Title: RLP19, Receptor-like protein 19 in Arabidopsis thaliana [Q9ZUK3]

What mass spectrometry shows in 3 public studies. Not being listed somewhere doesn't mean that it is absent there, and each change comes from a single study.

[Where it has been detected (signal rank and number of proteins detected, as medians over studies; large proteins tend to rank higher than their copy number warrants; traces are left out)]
- whole plant | #6700 of 10000 (1 study)

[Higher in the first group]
- ciaf1-1 mutant vs wild type Col-0, in leaves of mature rosette of Arabidopsis thaliana: 1.6× (n=2)
- nitrogen starvation vs control with nitrogen, in Arabidopsis thaliana Col-0 plants: 1.9× (n=4)
- carbon starvation vs control with carbon, in atg7 knockout, in Arabidopsis thaliana plants: 1.6× (n=4)